== RPS8A (Small ribosomal subunit protein eS8) in Candida albicans ==

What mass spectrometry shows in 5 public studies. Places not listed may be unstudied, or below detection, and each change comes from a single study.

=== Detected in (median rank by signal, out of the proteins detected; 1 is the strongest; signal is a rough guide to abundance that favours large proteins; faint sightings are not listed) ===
- cultured cells; rank 29 of 3600 (3 studies, 25 to 100)
- bone marrow-derived macrophages (Mus musculus with Candida albicans); rank 210 of 9300 (1 study)

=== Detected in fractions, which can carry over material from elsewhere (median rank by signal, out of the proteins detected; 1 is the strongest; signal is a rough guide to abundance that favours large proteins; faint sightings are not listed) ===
- cultured cells, mitochondria; rank 490 of 2000 (1 study)